Sus scrofa ARHGEF11 – Rho guanine nucleotide exchange factor (GEF) 11

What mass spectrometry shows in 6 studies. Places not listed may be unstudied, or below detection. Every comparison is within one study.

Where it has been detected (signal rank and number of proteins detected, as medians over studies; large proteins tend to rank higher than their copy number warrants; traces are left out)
cerebral cortex | #1800 of 4600 (1 study)
left ventricle | #2600 of 5000 (1 study)
left atrium | #2700 of 5200 (1 study)
right ventricle | #2600 of 5000 (1 study)
right atrium | #2700 of 5200 (1 study)
granulosa cells | #2700 of 4300 (1 study)
endometrium | #3000 of 5100 (1 study)
caudate nucleus | #3200 of 5100 (1 study)
lung | #3100 of 4600 (1 study)
pancreatic ductal organoids | #5600 of 8300 (1 study)